Sus scrofa Lysophosphatidylcholine acyltransferase 1 (LPCAT1) [F1S029]

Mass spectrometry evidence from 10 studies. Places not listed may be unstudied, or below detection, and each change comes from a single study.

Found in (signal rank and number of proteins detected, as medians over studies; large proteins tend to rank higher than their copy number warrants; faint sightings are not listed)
lung; #760 of 6100 (1 study)
jejunum; #1200 of 3500 (1 study)
distal colon; #1200 of 3200 (1 study)
granulosa cells; #1300 of 3700 (2 studies, 960 to 1700)
anterior pituitary cells; #2000 of 6400 (1 study)
cecum; #1500 of 3500 (1 study)
proximal colon; #1700 of 3500 (1 study)
lung; #2200 of 4600 (1 study)
lung lower lobe; #1900 of 3200 (1 study)
lung upper lobe; #1800 of 2900 (1 study)
ileum; #2000 of 3300 (1 study)
pituitary gland; #2900 of 6400 (1 study)
pancreatic ductal organoids; #3500 of 8300 (1 study)
caudate nucleus; #3500 of 5100 (1 study)